== Sus scrofa SF3B6 (Splicing factor 3B subunit 6) ==

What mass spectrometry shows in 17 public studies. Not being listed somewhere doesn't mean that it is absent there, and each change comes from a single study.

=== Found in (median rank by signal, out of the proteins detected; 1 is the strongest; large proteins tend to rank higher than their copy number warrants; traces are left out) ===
pancreatic ductal organoids | #980 of 8300 (1 study)
stomach fundus | #850 of 2400 (1 study)
lung | #1700 of 6100 (1 study)
glomerulus | #830 of 1400 (1 study)
granulosa cells | #1400 of 3700 (2 studies, 1200 to 1600)
peripheral blood mononuclear cells | #1300 of 2800 (1 study)
pancreas | #2000 of 6500 (2 studies, 1700 to 2300)
breast | #1200 of 2200 (1 study)
liver | #2000 of 5600 (1 study)
lung | #2100 of 4600 (1 study)
airway leukocytes | #1600 of 2400 (1 study)
longissimus dorsi muscle | #2400 of 5100 (1 study)
endometrium | #2500 of 5100 (1 study)
distal colon | #2200 of 3200 (1 study)
anterior pituitary cells | #3800 of 6400 (1 study)
pituitary gland | #4400 of 6400 (1 study)